**Arabidopsis thaliana Calponin-like domain protein (At1g20970)**

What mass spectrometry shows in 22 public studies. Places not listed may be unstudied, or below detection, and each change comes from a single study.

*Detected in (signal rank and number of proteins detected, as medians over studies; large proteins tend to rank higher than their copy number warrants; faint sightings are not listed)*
- whole plant: rank 1200 of 7700 (2 studies, 340 to 2000)
- embryo: rank 850 of 1900 (1 study)
- leaf epidermis: rank 1800 of 3700 (1 study)
- cell suspension culture: rank 2100 of 4800 (1 study)
- mature pollen: rank 2000 of 3700 (1 study)
- seedling: rank 2400 of 5400 (7 studies, 150 to 3600)
- leaf epidermis (Arabidopsis thaliana with Fusarium graminearum): rank 2300 of 3600 (1 study)
- leaf: rank 2400 of 3700 (2 studies, 2000 to 2800)
- seed: rank 4200 of 7800 (1 study)
- root: rank 4200 of 7100 (4 studies, 1800 to 5100)

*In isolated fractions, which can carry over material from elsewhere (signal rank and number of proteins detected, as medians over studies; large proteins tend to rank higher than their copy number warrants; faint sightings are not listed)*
- root, plasma membrane: rank 740 of 4800 (1 study)

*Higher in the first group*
- proUBQ10::sfGFP-MfnG (OMY-producing) vs wild type — roots of 14-day-old Arabidopsis thaliana seedlings grown on MS Gelzan plates — 2× (n=3)
- 150 mM NaCl for 2 days vs untreated, in Col-0 — seedlings of Arabidopsis thaliana Col-0 — 5.9× (n=3)

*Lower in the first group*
- imbibed (48 h) vs after-ripened seeds, monosomal fraction — seeds of Arabidopsis thaliana accession Cvi-0 — 2.5× (n=3)
- 24 h white light vs 0 h (etiolated) — whole seedlings of Arabidopsis thaliana Col-0 grown 3 days in the dark — 1.6× (n=3)
- 72 h white light vs 0 h (etiolated) — whole seedlings of Arabidopsis thaliana Col-0 grown 3 days in the dark — 1.6× (n=3)
- 96 h white light vs 0 h (etiolated) — whole seedlings of Arabidopsis thaliana Col-0 grown 3 days in the dark — 1.6× (n=3)
- nitrogen starvation vs control with nitrogen — Arabidopsis thaliana Col-0 plants — 1.6× (n=4)
- nitrogen starvation vs control with nitrogen, in atg5 knockout — Arabidopsis thaliana plants — 5× (n=4)
- carbon starvation vs control with carbon, in atg7 knockout — Arabidopsis thaliana plants — 2× (n=4)